ITLN1 – Intelectin-1, Homo sapiens

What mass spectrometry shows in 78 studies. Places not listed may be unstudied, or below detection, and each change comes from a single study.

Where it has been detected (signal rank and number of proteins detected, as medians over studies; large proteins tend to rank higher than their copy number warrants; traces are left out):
colon goblet cells; #57 of 6800 (1 study)
feces; #37 of 610 (1 study)
stool microbiome (microbial community with Homo sapiens); #44 of 720 (1 study)
jejunal mucosa; #150 of 6400 (1 study)
transplanted colon organoids; #150 of 4700 (1 study)
feces (microbial community with Homo sapiens); #48 of 500 (4 studies, 20 to 440)
municipal wastewater influent (microbial community with Homo sapiens); #250 of 9000 (1 study)
stool; #75 of 370 (1 study)
rectal cancer; #250 of 4000 (1 study)
colon mucosa; #260 of 3700 (4 studies, 240 to 860)
colon; #350 of 4300 (9 studies, middle half 210 to 690)
saliva (microbial community with Homo sapiens); #200 of 1400 (1 study)
choroid plexus organoids; #460 of 6300 (1 study)
gut microbiome (microbial community with Homo sapiens); #170 of 790 (1 study)
ascending colon; #300 of 2300 (1 study)
right atrial appendage; #450 of 3900 (1 study)
distal colon; #300 of 1600 (1 study)
surgical drain fluid; #330 of 1700 (1 study)
ileum; #580 of 3500 (1 study)
terminal ileum; #400 of 1500 (1 study)
drain fluid; #390 of 1500 (1 study)
proximal colon; #410 of 1600 (1 study)
intestine; #560 of 2400 (2 studies, 290 to 820)
jejunal enterocytes; #960 of 6200 (1 study)
ileal surface epithelium; #400 of 1100 (1 study)
duodenum; #450 of 1300 (2 studies, 430 to 480)
blood plasma; #400 of 930 (5 studies, 370 to 580)
thoracic aorta; #1100 of 6800 (1 study)
colorectal adenoma; #1000 of 5200 (2 studies, 780 to 1200)
right atrium; #1100 of 5300 (1 study)
temporal artery; #1000 of 4200 (1 study)
nasal secretions; #610 of 1400 (1 study)
occipital artery; #1100 of 4200 (1 study)
saliva; #540 of 1000 (1 study)
sputum; #660 of 1500 (2 studies, 420 to 910)
carotid artery; #820 of 2200 (1 study)
follicular fluid; #640 of 980 (1 study)
carotid atherosclerotic plaque; #1600 of 4400 (1 study)
visceral adipose tissue; #1300 of 2300 (1 study)
urine; #1200 of 2000 (3 studies, 990 to 1400)
colorectal tumor; #1900 of 5100 (4 studies, 730 to 3000)
seminal vesicle; #1200 of 1800 (1 study)
sperm; #2200 of 5600 (2 studies, 320 to 4000)
lung; #2200 of 5800 (3 studies, 1700 to 4000)
left atrial appendage; #1400 of 2200 (1 study)
appendix; #1400 of 2000 (1 study)
femoral artery; #2300 of 3600 (1 study)
left atrium; #3100 of 5300 (1 study)
colon organoids; #4100 of 7500 (1 study)
colorectal cancer organoids; #3800 of 6200 (1 study)
pancreatic tumor; #4900 of 8200 (2 studies, 4100 to 5700)

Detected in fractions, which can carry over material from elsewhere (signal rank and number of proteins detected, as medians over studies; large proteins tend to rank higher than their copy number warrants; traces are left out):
pericardial fluid, depleted of abundant proteins; #100 of 380 (1 study)
wastewater, soluble fraction (Homo sapiens with Sus scrofa with Gallus gallus with Bos taurus with Rattus norvegicus with Mus musculus); #150 of 620 (1 study)
blood plasma, depleted of abundant proteins; #560 of 1900 (2 studies, 470 to 650)

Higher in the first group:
amniotic fluid supernatant from human fetal pregnancies | myelomeningocele vs healthy fetuses | 2.2-fold (n=18)
differentiated epithelial cells of human colon organoids grown in vitro vs stem cells of human colon organoids grown in vitro | differentiated cells vs stem cells | 1.7-fold (n=3)
goblet cells of human colon organoids grown in vitro vs stem cells of human colon organoids grown in vitro | goblet cells vs stem cells | 4.1-fold (n=3)
microdissected parenchymal regions of pancreas from pancreatic ductal adenocarcinoma patients | neoplastic parenchyma vs histologically healthy acinar parenchyma | 3.2-fold (n=9)
human jejunal enteroids derived from adult stem cells | basal-out suspension culture vs Matrigel culture, both in differentiation medium for 6 days | 81-fold (n=4)
urine of adult people | CKD stage 5 vs healthy controls | 3.4-fold (n=6)

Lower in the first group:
extracellular vesicles isolated from human amniotic fluid | term vs second trimester gestation | 3.1-fold (n=6)
ascending colon biopsies from pediatric patients | Crohn's disease affected area vs control | 5.8-fold (n=32)
ascending colon biopsies from pediatric patients | ulcerative colitis affected area vs control | 2.2-fold (n=30)
ascending colon biopsies from pediatric patients | Crohn's disease affected area vs non-affected area | 4-fold (n=32)
high-abundance-protein-depleted serum from adult humans | COVID-19 patients vs healthy controls | 1.3-fold (n=7)
formalin-fixed paraffin-embedded tissue from colorectal cancer patients | primary colorectal cancer tumour vs normal colon tissue | 8-fold (n=16)
colon tissue of patients with metastatic colorectal cancer | primary colorectal carcinoma vs normal adjacent mucosa | 20-fold (n=4)
colon tissue from colorectal cancer patients | colorectal cancer tumor vs adjacent normal tissue | 4.9-fold (n=45)
human induced pluripotent stem cells 201B7 vs human dermal fibroblasts HDF1388 in culture | iPSC 201B7 vs parental dermal fibroblasts | quantified only in Fibroblasts (n=3)
liver tissue of patients with metastatic colorectal cancer vs colon tissue of patients with metastatic colorectal cancer | liver metastasis vs normal adjacent colon mucosa | 44-fold (n=4)